yejK Nucleoid-associated protein YejK, Escherichia coli

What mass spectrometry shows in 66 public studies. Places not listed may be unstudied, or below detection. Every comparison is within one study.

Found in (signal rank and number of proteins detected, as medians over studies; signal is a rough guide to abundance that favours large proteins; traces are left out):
- cultured cells (Escherichia coli with Escherichia virus T7) [#750 of 2700 (1 study)]
- cultured cells (Escherichia coli with Piromyces finnis) [#640 of 1600 (1 study)]
- cultured cells [#720 of 1700 (57 studies, middle half 620 to 870)]
- cultured cells (Escherichia coli with Eggerthella lenta) [#640 of 1300 (1 study)]
- cultured cells (Escherichia coli with Escherichia phage hildybeyeler) [#1000 of 2400 (1 study)]
- adhered cells [#700 of 1000 (1 study)]
- biofilm [#1200 of 2100 (2 studies, 930 to 1500)]

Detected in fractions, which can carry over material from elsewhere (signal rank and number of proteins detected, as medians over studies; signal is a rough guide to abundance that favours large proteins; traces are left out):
- cultured cells, soluble high molecular weight fraction [#400 of 1800 (1 study)]
- culture medium (Escherichia phage lambda with Escherichia coli) [#380 of 1500 (1 study)]
- cultured cells, protein aggregates [#510 of 2400 (1 study)]

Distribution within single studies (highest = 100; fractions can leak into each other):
- fractions of cultured cells: membrane vesicles, gradient fraction 8 100, membrane vesicles 96, membrane vesicles, gradient fraction 7 76, membrane vesicles, gradient fraction 10 75, down to membrane vesicles, gradient fraction 3 36

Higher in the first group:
- 0.95 mM glyphosate added at 4 h (acute) vs vehicle control — Escherichia coli K-12 MG1655 cultures in minimal medium — 1.7x (n=3)

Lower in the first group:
- 90 min outgrowth vs stationary phase (0 min) — Escherichia coli K-12 cells growing in LB — 3.4x (n=2)